Protein content of the soluble fraction of Arabidopsis thaliana leaves sprayed with a surfactant-only control (1 to 396 of 792)

Greenhouse-grown Arabidopsis thaliana plants, four weeks old, received a leaf spray of 1% Tween 20 alone and were sampled one hour later. The second and third leaves were homogenized and ultracentrifuged, and the supernatant was analysed as the soluble fraction. The plants serve as controls in an investigation of cinnamon essential oil as a botanical contact herbicide.

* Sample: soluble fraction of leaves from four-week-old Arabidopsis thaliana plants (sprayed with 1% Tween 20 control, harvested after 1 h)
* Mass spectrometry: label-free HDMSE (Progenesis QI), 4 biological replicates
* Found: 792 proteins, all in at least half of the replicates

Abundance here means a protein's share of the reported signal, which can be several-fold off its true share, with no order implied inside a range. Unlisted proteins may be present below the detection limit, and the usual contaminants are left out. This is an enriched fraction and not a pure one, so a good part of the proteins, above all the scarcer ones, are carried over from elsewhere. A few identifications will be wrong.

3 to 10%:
rbcL/AtMg00280 (Ribulose bisphosphate carboxylase large chain) [O03042].

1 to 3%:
APS2 (ATP sulfurylase 2) [Q43870]; At1g32060 (Phosphoribulokinase, chloroplastic) [P25697]; atpA (ATP synthase subunit alpha, chloroplastic) [P56757]; atpB (ATP synthase subunit beta, chloroplastic) [P19366]; ATPC1 (ATP synthase gamma chain 1, chloroplastic) [Q01908]; FBA2 (Fructose-bisphosphate aldolase 2, chloroplastic) [Q944G9]; GLU1 (Ferredoxin-dependent glutamate synthase 1, chloroplastic/mitochondrial) [Q9ZNZ7]; PSBQ1 (Oxygen-evolving enhancer protein 3-1, chloroplastic) [Q9XFT3]; PSBQ2 (Oxygen-evolving enhancer protein 3-2, chloroplastic) [Q41932]; RBCS-3B/RBCS-2B (Ribulose bisphosphate carboxylase small subunit 3B, chloroplastic) [P10798]; TGG1 (Myrosinase 1) [P37702].

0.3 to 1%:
ADK1/ADK2 (Adenosine kinase 1) [Q9SF85]; AOR (NADPH-dependent alkenal/one oxidoreductase, chloroplastic) [Q9ZUC1]; ARGAH2/ARGAH1 (Arginase 2, chloroplastic/mitochondrial) [Q9ZPF5]; At1g64600 (At1g64600) [AT1G64600]; At2g20420 (Succinate--CoA ligase [ADP-forming] subunit beta, mitochondrial) [O82662]; At2g36580 (Pyruvate kinase) [AT2G36580]; At2g44050 (6,7-dimethyl-8-ribityllumazine synthase, chloroplastic) [O80575]; At3g55800 (Sedoheptulose-1,7-bisphosphatase, chloroplastic) [P46283]; At5g08670/At5g08690/At5g08680 (ATP synthase subunit beta-1, mitochondrial) [P83483]; ATPD (ATP synthase subunit delta, chloroplastic) [Q9SSS9]; atpE (ATP synthase epsilon chain, chloroplastic) [P09468]; CBL4 (Calcineurin B-like protein 4) [O81223]; CFBP1 (Fructose-1,6-bisphosphatase 1, chloroplastic) [P25851]; CORI3 (Cystine lyase CORI3) [Q9SUR6]; CPN20 (20 kDa chaperonin, chloroplastic) [O65282]; CPN60A1 (Chaperonin 60 subunit alpha 1, chloroplastic) [P21238]; CYP74A (Allene oxide synthase, chloroplastic) [Q96242]; DAPF (Diaminopimelate epimerase, chloroplastic) [Q9LFG2]; DHAR1 (Glutathione S-transferase DHAR1, mitochondrial) [Q9FWR4]; DRT112 (Plastocyanin major isoform, chloroplastic) [P42699]; EMB2360 (Glutathione reductase, chloroplastic) [P42770]; ENO2 (Bifunctional enolase 2/transcriptional activator) [P25696]; ESM1 (GDSL esterase/lipase ESM1) [Q9LJG3]; FBA1 (Fructose-bisphosphate aldolase 1, chloroplastic) [Q9SJU4].
FD2 (Ferredoxin-2, chloroplastic) [P16972]; GEP (Probable glutamyl endopeptidase, chloroplastic) [Q8VZF3]; GGAT1 (Glutamate--glyoxylate aminotransferase 1) [Q9LR30]; HSP70-5 (Heat shock 70 kDa protein 5) [Q9S9N1]; IMDH3 (3-isopropylmalate dehydrogenase 3, chloroplastic) [Q9SA14]; LFNR1 (Ferredoxin--NADP reductase, leaf isozyme 1, chloroplastic) [Q9FKW6]; LOS1 (Elongation factor 2) [Q9ASR1]; MDH1/MDH2 (Malate dehydrogenase 1, cytoplasmic) [P93819]; NIR1 (Ferredoxin--nitrite reductase, chloroplastic) [Q39161]; PAB1/PAB2 (Proteasome subunit alpha type-2-A) [O23708]; PAE1/PAE2 (Proteasome subunit alpha type-5-A) [O81149]; PAP6 (Plastid-lipid-associated protein 6, chloroplastic) [Q9LW57]; petC (Cytochrome b6-f complex iron-sulfur subunit, chloroplastic) [Q9ZR03]; PETs (Polyprotein of EF-Ts, chloroplastic) [Q9SZD6]; PGLP2 (Phosphoglycolate phosphatase 2) [Q8GWU0]; PGMP (Phosphoglucomutase, chloroplastic) [Q9SCY0]; PPA6 (Soluble inorganic pyrophosphatase 6, chloroplastic) [Q9LXC9]; PPC1 (Phosphoenolpyruvate carboxylase 1) [Q9MAH0]; PPC2 (Phosphoenolpyruvate carboxylase 2) [Q5GM68]; PRXIIE (Peroxiredoxin-2E, chloroplastic) [Q949U7]; PSAE1 (Photosystem I reaction center subunit IV A, chloroplastic) [Q9S831]; PSBO1 (Oxygen-evolving enhancer protein 1-1, chloroplastic) [P23321]; PSBO2 (Oxygen-evolving enhancer protein 1-2, chloroplastic) [Q9S841]; PSBP1 (Oxygen-evolving enhancer protein 2-1, chloroplastic) [Q42029].
RBCS-1A/At2g19230 (Ribulose bisphosphate carboxylase small subunit 1A, chloroplastic) [P10795]; RBCS-1B (Ribulose bisphosphate carboxylase small subunit 1B, chloroplastic) [P10796]; RPI3 (Probable ribose-5-phosphate isomerase 3, chloroplastic) [Q9S726]; RPL12A/RPL12C (Large ribosomal subunit protein bL12cz) [P36210]; RPS23A/RPS23B (Small ribosomal subunit protein uS12z) [Q9SF35]; SMXL7 (Protein SMAX1-LIKE 7) [O80875]; VDAC3 (Mitochondrial outer membrane protein porin 3) [Q9SMX3]; VHA-A (V-type proton ATPase catalytic subunit A) [O23654].

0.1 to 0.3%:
ADG2 (Glucose-1-phosphate adenylyltransferase large subunit 1, chloroplastic) [P55229]; AED3 (Aspartyl protease AED3) [O04496]; ALAAT1 (Alanine aminotransferase 1, mitochondrial) [F4I7I0]; ALDH2B4 (Aldehyde dehydrogenase family 2 member B4, mitochondrial) [Q9SU63]; ALDH5F1 (Succinate-semialdehyde dehydrogenase, mitochondrial) [Q9SAK4]; ANN1 (Annexin D1) [Q9SYT0]; ASP5 (Aspartate aminotransferase, chloroplastic) [P46248]; ASY3 (Meiosis-specific protein ASY3) [Q0WR66]; At1g03680 (Thioredoxin M1, chloroplastic) [O48737]; At1g13930 (Nodulin-related protein 2) [Q9XI93]; At1g29880 (Glycine--tRNA ligase, mitochondrial 1) [O23627]; At1g36280 (Adenylosuccinate lyase) [AT1G36280]; At1g51310 (tRNA-5-taurinomethyluridine 2-sulfurtransferase) [AT1G51310]; At1g53240/At3g15020 (Malate dehydrogenase 1, mitochondrial) [Q9ZP06]; At1g67280 (Probable lactoylglutathione lyase, chloroplastic) [Q8W593]; At1g70730 (Probable phosphoglucomutase, cytoplasmic 2) [Q9SGC1]; At1g78915 (At1g78915) [AT1G78915]; At2g07732 (Ribulose bisphosphate carboxylase large chain, catalytic domain-containing protein) [AT2G07732]; At2g21590 (Probable glucose-1-phosphate adenylyltransferase large subunit, chloroplastic) [Q9SIK1]; At2g21870 (Probable ATP synthase 24 kDa subunit, mitochondrial) [Q9SJ12]; At3g06530 (Uncharacterized protein At3g06530) [Q9C8Z4]; At3g15360 (Thioredoxin M4, chloroplastic) [Q9SEU6].
At3g28220 (AT3g28220/T19D11_3) [AT3G28220]; At3g47070 (Uncharacterized protein At3g47070) [AT3G47070]; At4g02530 (Thylakoid lumenal 16.5 kDa protein, chloroplastic) [O22773]; At4g18440 (Adenylosuccinate lyase) [AT4G18440]; At4g23380 (NEP-interacting protein, putative (DUF239)) [AT4G23380]; At4g32260 (ATPase b'-subunit) [AT4G32260]; At4g38220 (N-acyl-aliphatic-L-amino acid amidohydrolase) [AT4G38220]; At5g06290 (2-Cys peroxiredoxin BAS1-like, chloroplastic) [Q9C5R8]; At5g11420/DGR2 (BIIDXI-like protein At5g11420) [Q9LYE7]; At5g14590 (Isocitrate dehydrogenase [NADP], chloroplastic/mitochondrial) [Q8LPJ5]; At5g35170 (Adenylate kinase 5, chloroplastic) [Q8VYL1]; At5g53850 (Probable bifunctional methylthioribulose-1-phosphate dehydratase/enolase-phosphatase E1) [Q9FN41]; ATL45 (Probable E3 ubiquitin-protein ligase ATL45) [Q9ZT49]; atpF (ATP synthase subunit b, chloroplastic) [P56759]; BAM3 (Beta-amylase 3, chloroplastic) [O23553]; BAS1 (2-Cys peroxiredoxin BAS1, chloroplastic) [Q96291]; BCA4 (Beta carbonic anhydrase 4) [Q94CE4]; BG2 (Glucan endo-1,3-beta-glucosidase, acidic isoform) [P33157]; BGLU18/BGLU20 (Beta-D-glucopyranosyl abscisate beta-glucosidase) [Q9SE50]; BIP3 (Heat shock 70 kDa protein BIP3) [Q8H1B3]; CAC3 (Acetyl-coenzyme A carboxylase carboxyl transferase subunit alpha, chloroplastic) [Q9LD43]; CAF1-3 (Putative CCR4-associated factor 1 homolog 3) [Q9SFX6].
CBBY (CBBY-like protein) [Q94K71]; CHLP (Geranylgeranyl diphosphate reductase, chloroplastic) [Q9CA67]; CLPC2 (Chaperone protein ClpC2, chloroplastic) [Q9SXJ7]; CP12-1 (Calvin cycle protein CP12-1, chloroplastic) [O22914]; CP12-2 (Calvin cycle protein CP12-2, chloroplastic) [Q9LZP9]; CPN60B1/CPN60B3 (Chaperonin 60 subunit beta 1, chloroplastic) [P21240]; CPX1/CPX2 (Coproporphyrinogen-III oxidase 1, chloroplastic) [Q9LR75]; CYFBP (Fructose-1,6-bisphosphatase, cytosolic) [Q9MA79]; CYP38 (Peptidyl-prolyl cis-trans isomerase CYP38, chloroplastic) [Q9SSA5]; CYSC1 (Bifunctional L-3-cyanoalanine synthase/cysteine synthase C1, mitochondrial) [Q9S757]; DEGP1 (Protease Do-like 1, chloroplastic) [O22609]; DHAD (Dihydroxy-acid dehydratase, chloroplastic) [Q9LIR4]; DHAR3 (Glutathione S-transferase DHAR3, chloroplastic) [Q8LE52]; EMB1467 (NADH dehydrogenase [ubiquinone] iron-sulfur protein 1, mitochondrial) [Q9FGI6]; FBA5 (Fructose-bisphosphate aldolase 5, cytosolic) [O65581]; FD1 (Ferredoxin-1, chloroplastic) [O04090]; FKBP16-3 (Peptidyl-prolyl cis-trans isomerase FKBP16-3, chloroplastic) [O22870]; FSD1 (Superoxide dismutase [Fe] 1, chloroplastic) [P21276]; GAD2/GAD5 (Glutamate decarboxylase 2) [Q42472]; GDPDL1 (Glycerophosphodiester phosphodiesterase GDPDL1) [Q7Y208]; GLDP2 (Glycine dehydrogenase (decarboxylating) 2, mitochondrial) [O80988]; GLX1 (Lactoylglutathione lyase GLX1) [O65398].
GSA1 (Glutamate-1-semialdehyde 2,1-aminomutase 1, chloroplastic) [P42799]; GSTF2 (Glutathione S-transferase F2) [P46422]; GSTU20 (Glutathione S-transferase U20) [Q8L7C9]; HCF136 (Photosystem II stability/assembly factor HCF136, chloroplastic) [O82660]; HEMB1 (Delta-aminolevulinic acid dehydratase 1, chloroplastic) [Q9SFH9]; HEMC (Porphobilinogen deaminase, chloroplastic) [Q43316]; HSP70-1 (Heat shock 70 kDa protein 1) [P22953]; HSP70-6 (Heat shock 70 kDa protein 6, chloroplastic) [Q9STW6]; HSP90-1 (Heat shock protein 90-1) [P27323]; JAL35 (Jacalin-related lectin 35) [O04309]; LAP1 (Leucine aminopeptidase 1) [P30184]; LHCB5 (Chlorophyll a-b binding protein CP26, chloroplastic) [Q9XF89]; LLP (Lectin-like protein) [Q9LZF5]; LPD1 (Dihydrolipoyl dehydrogenase 1, mitochondrial) [Q9M5K3]; MDAR1 (Monodehydroascorbate reductase 1, peroxisomal) [Q9LFA3]; MDAR5 (Monodehydroascorbate reductase, chloroplastic/mitochondrial) [P92947]; METK4 (S-adenosylmethionine synthase 4) [Q9LUT2]; MOD1 (Enoyl-[acyl-carrier-protein] reductase [NADH], chloroplastic) [Q9SLA8]; MPPbeta (Probable mitochondrial-processing peptidase subunit beta, mitochondrial) [Q42290]; NADP-ME2/NADP-ME3 (NADP-dependent malic enzyme 2) [Q9LYG3]; NDK1 (Nucleoside diphosphate kinase 1) [P39207]; NDPK2 (Nucleoside diphosphate kinase II, chloroplastic) [O64903].
NDPK3/NDK4 (Nucleoside diphosphate kinase III, chloroplastic/mitochondrial) [O49203]; NLP2 (Deaminated glutathione amidase, chloroplastic/cytosolic) [Q94JV5]; NLP3 (Omega-amidase, chloroplastic) [Q8RUF8]; NUDT9 (Nudix hydrolase 9) [Q8VYR2]; OASA1/OASA2 (Cysteine synthase 1) [P47998]; PAE7 (Pectin acetylesterase 7) [Q940J8]; PAP1 (Probable plastid-lipid-associated protein 1, chloroplastic) [O81439]; PAP3 (Probable plastid-lipid-associated protein 3, chloroplastic) [O82291]; PATL2 (Patellin-2) [Q56ZI2]; PBA1 (Proteasome subunit beta type-6) [Q8LD27]; PCAP1 (Plasma membrane-associated cation-binding protein 1) [Q96262]; PCMP-E94 (Pentatricopeptide repeat-containing protein At3g20730) [Q9LT48]; PDIL1-1 (Protein disulfide isomerase-like 1-1) [Q9XI01]; PER12 (Peroxidase 12) [Q96520]; PER15 (Peroxidase 15) [Q9SI16]; petA (Cytochrome f) [P56771]; PGK3 (Phosphoglycerate kinase 3, cytosolic) [Q9SAJ4]; PGM1 (2,3-bisphosphoglycerate-independent phosphoglycerate mutase 1) [O04499]; PL1 (Protein POLAR-like 1) [A0A1P8B9P9]; PLDALPHA2 (Phospholipase D alpha 2) [Q9SSQ9]; PPA1/PPA5 (Soluble inorganic pyrophosphatase 1) [Q93V56]; PREP1/At5g17580 (Presequence protease 1, chloroplastic/mitochondrial) [Q9LJL3].
PRXQ (Peroxiredoxin Q, chloroplastic) [Q9LU86]; psaB (Photosystem I P700 chlorophyll a apoprotein A2) [P56767]; psaC (Photosystem I iron-sulfur center) [P62090]; PSAD2 (Photosystem I reaction center subunit II-2, chloroplastic) [Q9SA56]; PSB27-1 (Photosystem II repair protein PSB27-H1, chloroplastic) [Q9LR64]; RANBP1A (Ran-binding protein 1 homolog a) [Q9LMK7]; RBG7 (Glycine-rich RNA-binding protein 7) [Q03250]; RD29A (Low-temperature-induced 78 kDa protein) [Q06738]; RGGC/RGGB (RGG repeats nuclear RNA binding protein C) [Q9LVT8]; RIDA (Reactive Intermediate Deaminase A, chloroplastic) [Q94JQ4]; RKF1 (Probable LRR receptor-like serine/threonine-protein kinase RFK1) [Q9FXF2]; RPE (Ribulose-5-phosphate-3-epimerase, chloroplastic) [Q9SAU2]; RPL1 (Large ribosomal subunit protein uL1c) [Q9LY66]; RPL11 (Large ribosomal subunit protein uL11c) [Q9MAP3]; RPL11A/RPL11B (Large ribosomal subunit protein uL5z) [P42795]; rpl14 (Large ribosomal subunit protein uL14c) [P56792]; RPL15 (Large ribosomal subunit protein uL15c) [P25873]; RPL17A/RPL17B (Large ribosomal subunit protein uL22z) [Q93VI3]; RPL24 (Large ribosomal subunit protein uL24c) [P92959]; RPL27 (Large ribosomal subunit protein bL27c) [Q9FLN4]; RPL3A (Large ribosomal subunit protein uL3c) [Q9SKX4]; RPL4 (Large ribosomal subunit protein uL4c) [O50061].
RPL4A (Large ribosomal subunit protein uL4z) [Q9SF40]; RPL5 (Large ribosomal subunit protein uL5c) [O04603]; RPL7B/At5g48130 (Large ribosomal subunit protein uL30y) [P60040]; RPL9 (Large ribosomal subunit protein bL9c) [P25864]; RPP7 (Protein RECOGNITION OF PERONOSPORA PARASITICA 7) [Q8W3K0]; RPS14B/RPS14A/RPS14C (Small ribosomal subunit protein uS11y) [Q9CAX6]; RPS7B (Small ribosomal subunit protein eS7y) [Q9M885]; RPS9B/RPS9C (Small ribosomal subunit protein uS4z) [Q9LXG1]; RPSaA (Small ribosomal subunit protein uS2z) [Q08682]; SBT1.4 (Subtilisin-like protease SBT1.4) [Q9LVJ1]; SDH (Sorbitol dehydrogenase) [Q9FJ95]; SHM2 (Serine hydroxymethyltransferase 2, mitochondrial) [Q94C74]; SIR (Assimilatory sulfite reductase (ferredoxin), chloroplastic) [Q9LZ66]; TIC110 (Protein TIC110, chloroplastic) [Q8LPR9]; TIF4A-3 (Eukaryotic initiation factor 4A-3) [Q9CAI7]; TL29 (Thylakoid lumenal 29 kDa protein, chloroplastic) [P82281]; TPP2 (Tripeptidyl-peptidase 2) [F4JVN6]; TRX3 (Thioredoxin H3) [Q42403]; TRXM2 (Thioredoxin M2, chloroplastic) [Q9SEU8]; UGD1 (UDP-glucose 6-dehydrogenase 1) [Q9FZE1]; UGP1 (UTP--glucose-1-phosphate uridylyltransferase 1) [P57751]; UP3 (Stress-response A/B barrel domain-containing protein UP3) [Q9SIP1].
VDE1 (Violaxanthin de-epoxidase, chloroplastic) [Q39249]; VIPP1 (Membrane-associated protein VIPP1, chloroplastic) [O80796]; XYL1 (Alpha-xylosidase 1) [Q9S7Y7]; XYL2 (Putative alpha-xylosidase 2) [F4J6T7].

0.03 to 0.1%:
AAE3 (Oxalate--CoA ligase) [Q9SMT7]; ACA9 (Calcium-transporting ATPase 9, plasma membrane-type) [Q9LU41]; ACO3/HEN1 (Aconitate hydratase 3, mitochondrial) [Q9SIB9]; ACP3 (Acyl carrier protein 3, chloroplastic) [P25702]; AER/P2 (NADPH-dependent oxidoreductase 2-alkenal reductase) [Q39172]; AFC2 (Serine/threonine-protein kinase AFC2) [P51567]; AGAL2 (Alpha-galactosidase 2) [Q8RX86]; AGAL3 (Alpha-galactosidase 3) [Q8VXZ7]; AIG2LD (AIG2-like protein D) [A8MRP2]; AOC1 (Allene oxide cyclase 1, chloroplastic) [Q9LS03]; APA1 (Aspartic proteinase A1) [O65390]; APM1 (Aminopeptidase M1) [Q8VZH2]; APT1/APT3 (Adenine phosphoribosyltransferase 1, chloroplastic) [P31166]; APT2 (Adenine phosphoribosyltransferase 2) [Q42563]; APY5 (Probable apyrase 5) [Q6NQA8]; ASMT (Acetylserotonin O-methyltransferase) [Q9T003]; ASP4 (Aspartate aminotransferase, cytoplasmic isozyme 2) [P46646]; AT1G03220.1; At1g04420 (Aldo/keto reducatase family protein) [AT1G04420]; AT1G05280.1.
At1g07660 (Histone H4) [P59259]; At1g08880/At1g54690/At1g51060/… (Probable histone H2AXa) [O04848]; AT1G17100.1; At1g29670 (GDSL esterase/lipase At1g29670) [Q9C7N4]; At1g30230 (Elongation factor 1-delta 1) [P48006]; At1g49750 (At1g49750) [AT1G49750]; At1g57720 (Probable elongation factor 1-gamma 2) [Q9FVT2]; At1g62780 (Dimethylallyl, adenosine tRNA methylthiotransferase) [AT1G62780]; At1g63110 (AT1G63110 protein) [AT1G63110]; At1g78830 (EP1-like glycoprotein 2) [Q9ZVA2]; At1g78850/At1g78860 (EP1-like glycoprotein 3) [Q9ZVA4]; At2g17140 (Pentatricopeptide repeat-containing protein At2g17140) [Q0WPZ6]; At2g17990 (Uncharacterized protein At2g17990) [AT2G17990]; At2g19940 (Probable N-acetyl-gamma-glutamyl-phosphate reductase, chloroplastic) [Q93Z70]; At2g34460 (Uncharacterized protein At2g34460, chloroplastic) [Q8H124]; At2g35410 (Putative chloroplast RNA binding protein) [AT2G35410]; At2g44090 (Ankyrin repeat family protein) [AT2G44090]; At2g44920 (Thylakoid lumenal 15 kDa protein 1, chloroplastic) [O22160]; At3g02730 (Thioredoxin F1, chloroplastic) [Q9XFH8]; At3g05900 (Uncharacterized protein) [AT3G05900].
At3g08030 (Uncharacterized protein At3g08030) [AT3G08030]; At3g08740 (Elongation factor P (EF-P) family protein) [AT3G08740]; At3g13930 (Dihydrolipoyllysine-residue acetyltransferase component 2 of pyruvate dehydrogenase complex, mitochondrial) [Q8RWN9]; At3g20820 (Leucine-rich repeat-containing N-terminal plant-type domain-containing protein) [AT3G20820]; AT3G48770.1; At3g52300 (ATP synthase subunit d, mitochondrial) [Q9FT52]; At4g23670 (Bet v I/Major latex protein domain-containing protein) [AT4G23670]; At4g27700 (Rhodanese-like domain-containing protein 14, chloroplastic) [Q94A65]; At4g28260 (At4g28260) [AT4G28260]; At5g01210 (AT5g01210/F7J8_190) [AT5G01210]; At5g05010 (Coatomer subunit delta) [Q93Y22]; At5g13450 (ATP synthase subunit O, mitochondrial) [Q96251]; At5g14260 (Uncharacterized protein At5g14260) [AT5G14260]; AT5G17710.1; At5g22580 (Stress-response A/B barrel domain-containing protein At5g22580) [Q9FK81]; At5g52840 (Probable NADH dehydrogenase [ubiquinone] 1 alpha subcomplex subunit 5, mitochondrial) [Q9FLX7]; At5g58330 (Malate dehydrogenase [NADP], chloroplastic) [Q8H1E2]; BAM5 (Beta-amylase 5) [P25853]; BCAT4 (Methionine aminotransferase BCAT4) [Q9LE06]; BFRUCT3 (Acid beta-fructofuranosidase 3, vacuolar) [Q43348].
BGLU30 (Beta-glucosidase 30) [Q9M1C9]; BHLH2 (Transcription factor EGL1) [Q9CAD0]; CAS (Calcium sensing receptor, chloroplastic) [Q9FN48]; CCaP1 (Cytosolic calcium-binding protein 1) [Q9SXE9]; CCH (Copper transport protein CCH) [O82089]; CCT2 (T-complex protein 1 subunit beta) [Q940P8]; CLH1 (Chlorophyllase-1) [O22527]; CLPP5 (ATP-dependent Clp protease proteolytic subunit 5, chloroplastic) [Q9S834]; CP29A (29 kDa ribonucleoprotein, chloroplastic) [Q43349]; CPN10-2 (10 kDa chaperonin 2, chloroplastic) [O80504]; CPN60 (Chaperonin CPN60, mitochondrial) [P29197]; CRK19/CRK20 (Cysteine-rich receptor-like protein kinase 19) [Q8GWJ7]; CRK7 (Cysteine-rich receptor-like protein kinase 7) [Q8L7G3]; CYP37 (Peptidyl-prolyl cis-trans isomerase CYP37, chloroplastic) [P82869]; DAAT (D-amino-acid transaminase, chloroplastic) [Q8L493]; DCL4 (Dicer-like protein 4) [P84634]; ENODL2 (Early nodulin-like protein 2) [Q9T076]; FAB2 (Stearoyl-[acyl-carrier-protein] 9-desaturase 7, chloroplastic) [O22832]; FBA6 (Fructose-bisphosphate aldolase 6, cytosolic) [Q9SJQ9]; FBA8/FBA4 (Fructose-bisphosphate aldolase 8, cytosolic) [Q9LF98].
FTSH2 (ATP-dependent zinc metalloprotease FTSH 2, chloroplastic) [O80860]; GDH3 (Glycine cleavage system H protein 3, mitochondrial) [Q9LQL0]; GRXC2 (Glutaredoxin-C2) [Q9FNE2]; GRXS12 (Monothiol glutaredoxin-S12, chloroplastic) [Q8LBS4]; GRXS16 (Bifunctional monothiol glutaredoxin-S16, chloroplastic) [Q8H7F6]; GSA2 (Glutamate-1-semialdehyde 2,1-aminomutase 2, chloroplastic) [Q42522]; GSTF10 (Glutathione S-transferase F10) [P42761]; GSTF7/GSTF6 (Glutathione S-transferase F7) [Q9SRY5]; GSTL3 (Glutathione S-transferase L3) [Q9LZ06]; GSTU19 (Glutathione S-transferase U19) [Q9ZRW8]; HSP70-15/HSP70-14 (Heat shock 70 kDa protein 15) [F4HQD4]; HSP70-3 (Heat shock 70 kDa protein 3) [O65719]; HSP90-2 (Heat shock protein 90-2) [P55737]; IMDH1 (3-isopropylmalate dehydrogenase 1, chloroplastic) [Q9FMT1]; IMPDH/PTAC14 (Inosine-5'-monophosphate dehydrogenase 1) [P47996]; KAB1 (Probable voltage-gated potassium channel subunit beta) [O23016]; LBD32 (LOB domain-containing protein 32) [O49651]; LFNR2 (Ferredoxin--NADP reductase, leaf isozyme 2, chloroplastic) [Q8W493]; LHCA4 (Chlorophyll a-b binding protein 4, chloroplastic) [P27521]; LHCB4.1 (Chlorophyll a-b binding protein CP29.1, chloroplastic) [Q07473].
LHCB4.2 (Chlorophyll a-b binding protein CP29.2, chloroplastic) [Q9XF88]; LTA2 (Dihydrolipoyllysine-residue acetyltransferase component 4 of pyruvate dehydrogenase complex, chloroplastic) [Q9SQI8]; LTP1 (Non-specific lipid-transfer protein 1) [Q42589]; MAM1 (Methylthioalkylmalate synthase 1, chloroplastic) [Q9FG67]; MBD10 (Methyl-CpG-binding domain-containing protein 10) [Q9XI36]; ML3 (MD-2-related lipid-recognition protein 3) [Q9FF98]; MOR1 (Protein MOR1) [Q94FN2]; MTHFR1 (Methylenetetrahydrofolate reductase (NADH) 1) [Q9SE60]; NADP-ME1 (NADP-dependent malic enzyme 1) [O82191]; OPR3 (12-oxophytodienoate reductase 3) [Q9FUP0]; P23-1 (Co-chaperone protein p23-1) [Q8L7U4]; PAT1 (Anthranilate phosphoribosyltransferase, chloroplastic) [Q02166]; PDH2 (Pyruvate dehydrogenase E1 component subunit beta-1, mitochondrial) [Q38799]; PDIL1-2 (Protein disulfide isomerase-like 1-2) [Q9SRG3]; PDIL2-1 (Protein disulfide-isomerase like 2-1) [O22263]; PDX11 (Pyridoxal 5'-phosphate synthase subunit PDX1.1) [O80448]; PER34/PER33 (Peroxidase 34) [Q9SMU8]; PGDH3 (D-3-phosphoglycerate dehydrogenase 3, chloroplastic) [Q9LT69]; PGIP2 (Polygalacturonase inhibitor 2) [Q9M5J8]; PPD1 (PsbP domain-containing protein 1, chloroplastic) [O23403].
PPL1 (PsbP-like protein 1, chloroplastic) [P82538]; PREP2 (Presequence protease 2, chloroplastic/mitochondrial) [Q8VY06]; PRXIIB (Peroxiredoxin-2B) [Q9XEX2]; PSAE2 (Photosystem I reaction center subunit IV B, chloroplastic) [Q9S714]; PSAF (Photosystem I reaction center subunit III, chloroplastic) [Q9SHE8]; PSAH2/PSAH1 (Photosystem I reaction center subunit VI-2, chloroplastic) [Q9SUI6]; PSBR (Photosystem II 10 kDa polypeptide, chloroplastic) [P27202]; PSRP2 (Small ribosomal subunit protein cS22) [Q8VYM4]; PURA (Adenylosuccinate synthetase, chloroplastic) [Q96529]; RABH1B/RABE1A/RABD2C/… (Ras-related protein RABH1b) [O80501]; RBG8 (Glycine-rich RNA-binding protein 8) [Q03251]; RD21A (Cysteine proteinase RD21A) [P43297]; RPL14A/RPL14B (Large ribosomal subunit protein eL14z) [Q9SIM4]; RPL23A (Large ribosomal subunit protein uL14x/uL14z/uL14y) [P49690]; RPL29 (Large ribosomal subunit protein uL29c) [Q9FJP3]; RPL5A/RPL5B (Large ribosomal subunit protein uL18z) [Q8LBI1]; RPL7C/RPL7D (Large ribosomal subunit protein uL30x) [P60039]; RPL8A/RPL8C (Large ribosomal subunit protein uL2z) [P46286]; RPP3B (Large ribosomal subunit protein P3y) [Q9LVC9]; RPS12C (Small ribosomal subunit protein eS12y) [Q9SKZ3].
rps15 (Small ribosomal subunit protein uS15c) [P56805]; RPS17 (Small ribosomal subunit protein uS17c) [P16180]; RPS18A (Small ribosomal subunit protein uS13z/uS13y/uS13x) [P34788]; rps19 (Small ribosomal subunit protein uS19c) [P56808]; RPS20 (Small ribosomal subunit protein bS20c) [Q9ASV6]; RPS20A/RPS20B (Small ribosomal subunit protein uS10z/uS10x) [P49200]; RPS26B/RPS26A/RPS26C (Small ribosomal subunit protein eS26z) [Q8LPJ7]; RPS3A/RPS3C (Small ribosomal subunit protein uS3z) [Q9SIP7]; RPS8A (Small ribosomal subunit protein eS8z) [Q93VG5]; SAHH2 (Adenosylhomocysteinase 2) [Q9LK36]; SBE2.2 (1,4-alpha-glucan-branching enzyme 2-2, chloroplastic/amyloplastic) [Q9LZS3]; SOT18 (Cytosolic sulfotransferase 18) [Q9C9C9]; SPDSYN1 (Spermidine synthase 1) [Q9ZUB3]; SPS4 (Sucrose-phosphate synthase 4) [F4JLK2]; SS1 (Starch synthase 1, chloroplastic/amyloplastic) [Q9FNF2]; STIPL1 (Septin and tuftelin-interacting protein 1 homolog 1) [Q9SHG6]; SVR3 (Putative elongation factor TypA-like SVR3, chloroplastic) [F4K410]; TGG2 (Myrosinase 2) [Q9C5C2]; THI1 (Thiamine thiazole synthase, chloroplastic) [Q38814]; THIC (Phosphomethylpyrimidine synthase, chloroplastic) [O82392].
TKL-2 (Transketolase-2, chloroplastic) [F4IW47]; TL17 (Thylakoid lumenal 17.4 kDa protein, chloroplastic) [P81760]; TUBA1 (Tubulin alpha-1 chain) [P11139]; UGD3 (UDP-glucose 6-dehydrogenase 3) [Q9LF33]; UGP2 (UTP--glucose-1-phosphate uridylyltransferase 2) [Q9M9P3]; VHA-E3 (V-type proton ATPase subunit E3) [P0CAN7]; VSP2 (Vegetative storage protein 2) [O82122]; VTC4 (Inositol-phosphate phosphatase) [Q9M8S8]; WIN1 (Acetylornithine aminotransferase, chloroplastic/mitochondrial) [Q9M8M7]; XTH7 (Probable xyloglucan endotransglucosylase/hydrolase protein 7) [Q8LER3].

The Rubisco large subunit heads the list, followed by the extrinsic CF1 beta and alpha subunits of the chloroplast ATP synthase and the Rubisco small subunit. Calvin cycle enzymes such as aldolase, phosphoribulokinase and sedoheptulose-1,7-bisphosphatase are also prominent. Photorespiratory and nitrogen-assimilation enzymes (GGAT1, ferredoxin-dependent glutamate synthase) and the glucosinolate-hydrolysing myrosinase TGG1, which is abundant in Arabidopsis leaves, are also prominent. Thylakoid lumen proteins such as PSBQ also appear, which is expected when chloroplasts are broken during homogenization.